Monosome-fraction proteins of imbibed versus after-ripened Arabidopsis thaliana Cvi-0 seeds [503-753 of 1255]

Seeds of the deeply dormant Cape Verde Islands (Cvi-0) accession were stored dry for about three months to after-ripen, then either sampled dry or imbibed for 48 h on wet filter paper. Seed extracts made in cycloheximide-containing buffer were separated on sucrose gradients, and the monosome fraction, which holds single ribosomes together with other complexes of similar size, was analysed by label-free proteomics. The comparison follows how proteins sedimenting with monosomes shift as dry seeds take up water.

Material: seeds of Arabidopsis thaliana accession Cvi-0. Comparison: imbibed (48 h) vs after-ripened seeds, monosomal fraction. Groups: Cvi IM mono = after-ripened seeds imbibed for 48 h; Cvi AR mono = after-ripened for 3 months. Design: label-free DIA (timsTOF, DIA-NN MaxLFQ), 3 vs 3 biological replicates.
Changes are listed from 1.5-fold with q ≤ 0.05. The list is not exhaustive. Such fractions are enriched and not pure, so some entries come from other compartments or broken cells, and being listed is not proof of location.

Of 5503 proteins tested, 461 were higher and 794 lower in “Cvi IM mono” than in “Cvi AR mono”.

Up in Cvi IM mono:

| gene name | protein name | fold change |
| --- | --- | --- |
| NIT2 | Nitrilase 2 | 2.7-fold |
| XI-1 | Myosin-5 | 2.7-fold |
| RABA1B | Ras-related protein RABA1b | 2.7-fold |
| At1g23280 | Protein MAK16 homolog | 2.7-fold |
| At3g53970 | Probable proteasome inhibitor | 2.6-fold |
| F28J15.5 | DNA binding protein | 2.6-fold |
| PEX5 | Peroxisome biogenesis protein 5 | 2.6-fold |
| At2g21390 | Coatomer subunit alpha-2 | 2.6-fold |
| MOP10.6 | Outer membrane OMP85 family protein | 2.6-fold |
| F3H | Naringenin,2-oxoglutarate 3-dioxygenase | 2.6-fold |
| At2g18990 | Thioredoxin domain-containing protein 9 homolog | 2.6-fold |
| LA1 | La protein 1 | 2.6-fold |
| OM64 | Outer envelope protein 64, mitochondrial | 2.6-fold |
| OL2 | Oleosin 20.3 kDa | 2.6-fold |
| NLP2 | Deaminated glutathione amidase, chloroplastic/cytosolic | 2.6-fold |
| CBSX1 | CBS domain-containing protein CBSX1, chloroplastic | 2.6-fold |
| UEV1D | Ubiquitin-conjugating enzyme E2 variant 1D | 2.6-fold |
| At5g11420 | BIIDXI-like protein At5g11420 | 2.6-fold |
| VDAC2 | Mitochondrial outer membrane protein porin 2 | 2.6-fold |
| MSJ1.11 | Nuclear protein-like | 2.6-fold |
| TUBA6 | Tubulin alpha-6 chain | 2.6-fold |
| KIN11 | SNF1-related protein kinase catalytic subunit alpha KIN11 | 2.6-fold |
| MORF9 | Multiple organellar RNA editing factor 9, chloroplastic | 2.6-fold |
| MLE8.5 | At5g24130 | 2.6-fold |
| At3g05070 | At3g05070 | 2.6-fold |
| SGR6 | Protein SHOOT GRAVITROPISM 6 | 2.6-fold |
| EFTS | Elongation factor Ts, mitochondrial | 2.5-fold |
| PRF1 | Profilin-1 | 2.5-fold |
| ECP31 | Late embryogenesis abundant protein 32 | 2.5-fold |
| PYL2 | Abscisic acid receptor PYL2 | 2.5-fold |
| UPL2 | E3 ubiquitin-protein ligase UPL2 | 2.5-fold |
| At5g17570 | At5g17570 | 2.5-fold |
| CAMTA4 | Calmodulin-binding transcription activator 4 | 2.5-fold |
| RZ1C | Glycine-rich RNA-binding protein RZ1C | 2.5-fold |
| At3g55605 | At3g55605 | 2.5-fold |
| PLAT2 | PLAT domain-containing protein 2 | 2.5-fold |
| MDA7.16 | Glycine-rich protein / oleosin | 2.5-fold |
| PDH2 | Pyruvate dehydrogenase E1 component subunit beta-1, mitochondrial | 2.5-fold |
| AAC1 | ADP,ATP carrier protein 1, mitochondrial | 2.5-fold |
| MT-CYB | Cytochrome b | 2.5-fold |
| RBG2 | Glycine-rich RNA-binding protein 2, mitochondrial | 2.5-fold |
| TRZ2 | tRNase Z TRZ2, chloroplastic | 2.5-fold |
| MSSP2 | Monosaccharide-sensing protein 2 | 2.5-fold |
| At1g29320 | Transducin/WD40 repeat-like superfamily protein | 2.5-fold |
| RGTB1 | Geranylgeranyl transferase type-2 subunit beta 1 | 2.5-fold |
| At1g77710 | Ubiquitin-fold modifier 1 | 2.5-fold |
| At1g03120 | Late embryogenesis abundant protein 3 | 2.5-fold |
| PEX1 | Peroxisomal ATPase PEX1 | 2.4-fold |
| CBR2 | NADH-cytochrome b5 reductase-like protein | 2.4-fold |
| At1g14710 | Hydroxyproline-rich glycoprotein family protein | 2.4-fold |
| ACT11 | Actin-11 | 2.4-fold |
| PMD2 | Peroxisomal and mitochondrial division factor 2 | 2.4-fold |
| MPT3 | Mitochondrial phosphate carrier protein 3, mitochondrial | 2.4-fold |
| OEP163 | Outer envelope pore protein 16-3, chloroplastic/mitochondrial | 2.4-fold |
| NAC60 | NAC domain-containing protein 60 | 2.4-fold |
| At4g29490 | Xaa-Pro dipeptidase | 2.4-fold |
| ABCC14 | ABC transporter C family member 14 | 2.4-fold |
| RPT1B/RPT1A | 26S proteasome regulatory subunit 7 homolog B | 2.4-fold |
| DJ1A | Protein DJ-1 homolog A | 2.4-fold |
| At1g21680 | DPP6 N-terminal domain-like protein | 2.4-fold |
| At1g78150 | N-lysine methyltransferase | 2.4-fold |
| At2g39795 | Uncharacterized protein At2g39795, mitochondrial | 2.4-fold |
| RH5 | DEAD-box ATP-dependent RNA helicase 5 | 2.4-fold |
| TOM2AH1 | Tetraspanin-20 | 2.4-fold |
| COQ5 | 2-methoxy-6-polyprenyl-1,4-benzoquinol methylase, mitochondrial | 2.4-fold |
| ARD2/ARD3 | Acireductone dioxygenase 2 | 2.4-fold |
| COX5B-1 | Cytochrome c oxidase subunit 5b-1, mitochondrial | 2.4-fold |
| petA | Cytochrome f | 2.4-fold |
| SOX | Sulfite oxidase | 2.4-fold |
| SEC31B | Protein transport protein SEC31 homolog B | 2.4-fold |
| MOS11 | Protein MODIFIER OF SNC1 11 | 2.4-fold |
| UGE1 | Bifunctional UDP-glucose 4-epimerase and UDP-xylose 4-epimerase 1 | 2.4-fold |
| dl3740c | HSR201-like protein | 2.3-fold |
| DL4720W | At4g17370 | 2.3-fold |
| At1g70730 | Probable phosphoglucomutase, cytoplasmic 2 | 2.3-fold |
| WHY2 | Single-stranded DNA-binding protein WHY2, mitochondrial | 2.3-fold |
| GAMMACAL1/GAMMACAL2 | Gamma carbonic anhydrase-like 1, mitochondrial | 2.3-fold |
| VTC4 | Inositol-phosphate phosphatase | 2.3-fold |
| At4g09750 | NAD(P)-binding Rossmann-fold superfamily protein | 2.3-fold |
| PUX1 | Plant UBX domain-containing protein 1 | 2.3-fold |
| DL3040W | protein-histidine N-methyltransferase | 2.3-fold |
| At3g21540 | Transducin family protein / WD-40 repeat family protein | 2.3-fold |
| F16G20.170:F16G20.180 | PLAC8 family protein | 2.3-fold |
| UEV1C | Ubiquitin-conjugating enzyme E2 variant 1C | 2.3-fold |
| RFC2 | Replication factor C subunit 2 | 2.3-fold |
| FKBP15-1 | Peptidyl-prolyl cis-trans isomerase FKBP15-1 | 2.3-fold |
| TFCB | Tubulin-folding cofactor B | 2.3-fold |
| MIRO1 | Mitochondrial Rho GTPase 1 | 2.3-fold |
| TRE1 | Trehalase | 2.2-fold |
| MRN17.8 | Eukaryotic aspartyl protease family protein | 2.2-fold |
| MHK10.17 | Alpha/beta-Hydrolases superfamily protein | 2.2-fold |
| At1g02370 | Pentatricopeptide repeat-containing protein At1g02370, mitochondrial | 2.2-fold |
| P67 | Pentatricopeptide repeat-containing protein At4g16390, chloroplastic | 2.2-fold |
| COQ9 | Ubiquinone biosynthesis protein | 2.2-fold |
| PMRT15 | Protein arginine N-methyltransferase 1.5 | 2.2-fold |
| NHL2 | NDR1/HIN1-like protein 2 | 2.2-fold |
| At5g24760 | Alcohol dehydrogenase-like 6 | 2.2-fold |
| At4g39860 | Hematological/neurological-like protein | 2.2-fold |
| At4g33625 | At4g33625 | 2.2-fold |
| HSP70-10 | Heat shock 70 kDa protein 10, mitochondrial | 2.2-fold |
| TTM1 | Inorganic pyrophosphatase TTM1 | 2.2-fold |
| NUDT15 | Nudix hydrolase 15, mitochondrial | 2.2-fold |
| EMB514 | Protein EMBRYO DEFECTIVE 514 | 2.2-fold |
| SHM3 | Serine hydroxymethyltransferase 3, chloroplastic | 2.2-fold |
| NLP3 | Omega-amidase, chloroplastic | 2.2-fold |
| BCHC2 | BEACH domain-containing protein C2 | 2.2-fold |
| At5g67130 | PI-PLC X domain-containing protein At5g67130 | 2.2-fold |
| At3g05900 | Neurofilament protein-like protein | 2.2-fold |
| SBT1.7 | Subtilisin-like protease SBT1.7 | 2.2-fold |
| HO1 | Heme oxygenase 1, chloroplastic | 2.2-fold |
| SCPL49 | Serine carboxypeptidase-like 49 | 2.2-fold |
| ATS1 | Glycerol-3-phosphate acyltransferase, chloroplastic | 2.2-fold |
| CXE8 | Probable carboxylesterase 8 | 2.2-fold |
| RABA2A | Ras-related protein RABA2a | 2.2-fold |
| T22I11.11 | Secondary thiamine-phosphate synthase enzyme | 2.2-fold |
| TRN1 | Transportin-1 | 2.2-fold |
| At2g25970 | F17H15.1/F17H15.1 | 2.2-fold |
| ARA1 | L-arabinokinase | 2.2-fold |
| At5g52840 | Probable NADH dehydrogenase [ubiquinone] 1 alpha subcomplex subunit 5, mitochondrial | 2.2-fold |
| UREG | Urease accessory protein G | 2.2-fold |
| JAL4 | Jacalin-related lectin 4 | 2.2-fold |
| MSI2 | WD-40 repeat-containing protein MSI2 | 2.1-fold |
| At4g28400/PPC3-1.2 | Probable protein phosphatase 2C 58 | 2.1-fold |
| RAB28 | Late embryogenesis abundant protein 31 | 2.1-fold |
| PCK2/PCK1 | Phosphoenolpyruvate carboxykinase (ATP) 2 | 2.1-fold |

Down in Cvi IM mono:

| gene | protein | fold change |
| --- | --- | --- |
| At2g34810 | Berberine bridge enzyme-like 16 | 3.8-fold |
| GTG2 | GPCR-type G protein 2 | 3.8-fold |
| At4g30880 | Bifunctional inhibitor/lipid-transfer protein/seed storage 2S albumin superfamily protein | 3.8-fold |
| IBR3 | Probable acyl-CoA dehydrogenase IBR3 | 3.8-fold |
| PSB27-1 | Photosystem II repair protein PSB27-H1, chloroplastic | 3.8-fold |
| SIA1 | Sialyltransferase-like protein 1 | 3.7-fold |
| At1g16180 | Serinc-domain containing serine and sphingolipid biosynthesis protein | 3.7-fold |
| At1g22200 | Endoplasmic reticulum vesicle transporter protein | 3.7-fold |
| rpoA | DNA-directed RNA polymerase subunit alpha | 3.7-fold |
| petC | Cytochrome b6-f complex iron-sulfur subunit, chloroplastic | 3.7-fold |
| NPF2.10 | Protein NRT1/ PTR FAMILY 2.10 | 3.7-fold |
| At5g37710 | Alpha/beta-Hydrolases superfamily protein | 3.7-fold |
| PPD3 | PsbP domain-containing protein 3, chloroplastic | 3.7-fold |
| At3g04190 | Germin-like protein subfamily 1 member 5 | 3.7-fold |
| CBSDUF3 | DUF21 domain-containing protein At2g14520 | 3.7-fold |
| GLP1 | Germin-like protein subfamily 3 member 1 | 3.7-fold |
| CSN5B | COP9 signalosome complex subunit 5b | 3.7-fold |
| DEK4 | DEK domain-containing chromatin-associated protein 4 | 3.6-fold |
| At1g04680 | Probable pectate lyase 1 | 3.6-fold |
| MNS1 | Mannosyl-oligosaccharide 1,2-alpha-mannosidase MNS1 | 3.6-fold |
| NBR1 | Protein NBR1 homolog | 3.6-fold |
| PAP29 | Probable inactive purple acid phosphatase 29 | 3.6-fold |
| TPP2 | Tripeptidyl-peptidase 2 | 3.6-fold |
| ERD2B | ER lumen protein-retaining receptor B | 3.6-fold |
| ATG8B | Autophagy-related protein 8b | 3.6-fold |
| GPN3 | GPN-loop GTPase 3 | 3.6-fold |
| petB | Cytochrome b6 | 3.6-fold |
| PAT23 | Probable protein S-acyltransferase 23 | 3.6-fold |
| At4g14600 | Bet1-like protein At4g14600 | 3.6-fold |
| CYP21-1 | Peptidyl-prolyl cis-trans isomerase CYP21-1 | 3.5-fold |
| PDIL5-4 | Protein disulfide-isomerase 5-4 | 3.5-fold |
| PAGR | Protein PECTIC ARABINOGALACTAN SYNTHESIS-RELATED | 3.5-fold |
| MEMB11 | Membrin-11 | 3.5-fold |
| gpmA1 | 2,3-bisphosphoglycerate-dependent phosphoglycerate mutase 1 | 3.5-fold |
| DL3665C | Glycosyltransferase | 3.5-fold |
| GAMMA-ADR | AP-1 complex subunit gamma-1 | 3.5-fold |
| At3g23175 | HR-like lesion-inducing protein-like protein | 3.4-fold |
| At5g23575 | AT5g08500/MAH20_6 | 3.4-fold |
| At1g42480 | TLR4 regulator/MIR-interacting MSAP protein | 3.4-fold |
| LACS9 | Long chain acyl-CoA synthetase 9, chloroplastic | 3.4-fold |
| At3g08840 | D-alanine-D-alanine ligase family | 3.4-fold |
| BET12 | Bet1-like SNARE 1-2 | 3.4-fold |
| At5g06050 | Probable methyltransferase PMT12 | 3.4-fold |
| LTP1 | Non-specific lipid-transfer protein 1 | 3.4-fold |
| BET11 | Bet1-like SNARE 1-1 | 3.4-fold |
| OFUT1 | O-fucosyltransferase 1 | 3.4-fold |
| MCA1 | Protein MID1-COMPLEMENTING ACTIVITY 1 | 3.4-fold |
| PDS5D | Sister chromatid cohesion protein PDS5 homolog D | 3.4-fold |
| GT14 | Probable xyloglucan galactosyltransferase GT14 | 3.4-fold |
| SEC23D | Protein transport protein SEC23 D | 3.4-fold |
| METK3 | S-adenosylmethionine synthase 3 | 3.4-fold |
| MKP11.4 | Endoplasmic reticulum transmembrane protein | 3.4-fold |
| GALS1 | Galactan beta-1,4-galactosyltransferase GALS1 | 3.4-fold |
| CORI3 | Cystine lyase CORI3 | 3.3-fold |
| P4H10 | Probable prolyl 4-hydroxylase 10 | 3.3-fold |
| MON1 | Vacuolar fusion protein MON1 homolog | 3.3-fold |
| RPS10A | Small ribosomal subunit protein eS10z | 3.3-fold |
| MBB18.19 | Translation initiation factor eIF2B subunit delta | 3.3-fold |
| DHNAT1 | 1,4-dihydroxy-2-naphthoyl-CoA thioesterase 1 | 3.3-fold |
| CYB | Transmembrane emp24 domain-containing protein p24delta4 | 3.3-fold |
| ERDJ3B | DnaJ protein ERDJ3B | 3.3-fold |
| At3g22280 | Endoplasmic reticulum vesicle transporter protein | 3.3-fold |
| At3g07300 | Translation initiation factor eIF2B subunit beta | 3.3-fold |
| SYP32 | Syntaxin-32 | 3.3-fold |
| THO5B | THO complex subunit 5B | 3.2-fold |
| OFUT15 | O-fucosyltransferase 15 | 3.2-fold |
| MAG2 | RINT1-like protein MAG2 | 3.2-fold |
| At2g28310 | Trimethylguanosine synthase (DUF707) | 3.2-fold |
| MAN5 | Mannan endo-1,4-beta-mannosidase 5 | 3.2-fold |
| ASB1 | Anthranilate synthase beta subunit 1, chloroplastic | 3.2-fold |
| F24G16.140 | Uncharacterized protein F24G16.140 | 3.2-fold |
| MAEA | Protein MAEA homolog | 3.2-fold |
| PAB | Protein IN CHLOROPLAST ATPASE BIOGENESIS, chloroplastic | 3.2-fold |
| At1g63420 | Glycosyltransferase | 3.2-fold |
| ATTI7 | Defensin-like protein 192 | 3.2-fold |
| FUT13 | Alpha-(1,4)-fucosyltransferase | 3.2-fold |
| FLN2 | Fructokinase-like 2, chloroplastic | 3.2-fold |
| AAO4 | Aldehyde oxidase 4 | 3.2-fold |
| AAP1 | Amino acid permease 1 | 3.2-fold |
| BRN1 | RNA-binding protein BRN1 | 3.2-fold |
| GYRA | DNA gyrase subunit A, chloroplastic/mitochondrial | 3.2-fold |
| SLY1 | SEC1 family transport protein SLY1 | 3.2-fold |
| MIP3 | Sec1 family domain-containing protein MIP3 | 3.1-fold |
| ASG2 | Protein ALTERED SEED GERMINATION 2 | 3.1-fold |
| MNS3 | Mannosyl-oligosaccharide 1,2-alpha-mannosidase MNS3 | 3.1-fold |
| At3g03305 | Putative metallophosphoesterase At3g03305 | 3.1-fold |
| PUMP2 | Mitochondrial uncoupling protein 2 | 3.1-fold |
| LPR2 | Multicopper oxidase LPR2 | 3.1-fold |
| UPP | Uracil phosphoribosyltransferase, chloroplastic | 3.1-fold |
| At1g21370 | Transmembrane protein | 3.1-fold |
| CURT1B | Protein CURVATURE THYLAKOID 1B, chloroplastic | 3.1-fold |
| GRV2 | DnaJ homolog subfamily C GRV2 | 3.1-fold |
| STR10 | Rhodanese-like domain-containing protein 10 | 3.1-fold |
| IRX10L | Probable beta-1,4-xylosyltransferase IRX10L | 3.1-fold |
| RBCS-1A | Ribulose bisphosphate carboxylase small subunit 1A, chloroplastic | 3.1-fold |
| At4g35335 | CMP-sialic acid transporter 4 | 3.1-fold |
| At2g40980 | Protein kinase superfamily protein | 3.1-fold |
| RPS10C/RPS10A | Small ribosomal subunit protein eS10x | 3.1-fold |
| At1g51540 | At1g51540 | 3.1-fold |
| CSP41A | Chloroplast stem-loop binding protein of 41 kDa a, chloroplastic | 3.1-fold |
| NERD1 | FG-GAP repeat-containing protein | 3.1-fold |
| RER1B | Protein RER1B | 3.1-fold |
| TMN12 | Transmembrane 9 superfamily member 12 | 3.1-fold |
| ERD14 | Dehydrin ERD14 | 3-fold |
| AT2G41150.1 | Plant/protein | 3-fold |
| FTSH8 | ATP-dependent zinc metalloprotease FTSH 8, chloroplastic | 3-fold |
| FTSH2/FTSH8 | ATP-dependent zinc metalloprotease FTSH 2, chloroplastic | 3-fold |
| DEGP9 | Protease Do-like 9 | 3-fold |
| CURT1A | Protein CURVATURE THYLAKOID 1A, chloroplastic | 3-fold |
| At1g71691 | GDSL esterase/lipase At1g71691 | 3-fold |
| CBSDUF6 | DUF21 domain-containing protein At4g33700 | 3-fold |
| PAT24 | Protein S-acyltransferase 24 | 3-fold |
| At1g69460 | Transmembrane emp24 domain-containing protein p24delta10 | 3-fold |
| RTE1 | Protein REVERSION-TO-ETHYLENE SENSITIVITY1 | 3-fold |
| GAUT10 | Probable galacturonosyltransferase 10 | 3-fold |
| At4g01410 | At4g01410 | 3-fold |
| GAUT8 | Galacturonosyltransferase 8 | 3-fold |
| At2g21530 | At2g21530 | 3-fold |
| At5g50170 | C2 and GRAM domain-containing protein At5g50170 | 3-fold |
| MAN2 | Mannan endo-1,4-beta-mannosidase 2 | 3-fold |
| AAE20 | Benzoate--CoA ligase, peroxisomal | 3-fold |
| NUP155 | Nuclear pore complex protein NUP155 | 3-fold |
| ECA3 | Calcium-transporting ATPase 3, endoplasmic reticulum-type | 3-fold |
| CSN2 | COP9 signalosome complex subunit 2 | 2.9-fold |
| APY7 | Probable apyrase 7 | 2.9-fold |
| At5g10920 | Argininosuccinate lyase, chloroplastic | 2.9-fold |